**Pate4 (Prostate and testis expressed protein 4), Mus musculus**

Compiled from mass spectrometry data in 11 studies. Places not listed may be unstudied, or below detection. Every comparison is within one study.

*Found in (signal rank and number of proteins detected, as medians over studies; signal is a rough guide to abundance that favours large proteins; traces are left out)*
- seminal vesicle fluid | rank 4 of 530 (2 studies, 3 to 4)
- prostate | rank 61 of 3100 (2 studies, 38 to 84)
- urine | rank 230 of 1200 (2 studies, 110 to 340)
- epididymal white adipose tissue | rank 1900 of 3300 (2 studies, 990 to 2800)
- colon | rank 2800 of 6400 (2 studies, 1600 to 3900)

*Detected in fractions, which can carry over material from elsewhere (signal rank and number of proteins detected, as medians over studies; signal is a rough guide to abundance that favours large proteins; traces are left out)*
- prostate dorsolateral lobe, extracellular matrix | rank 180 of 1200 (1 study)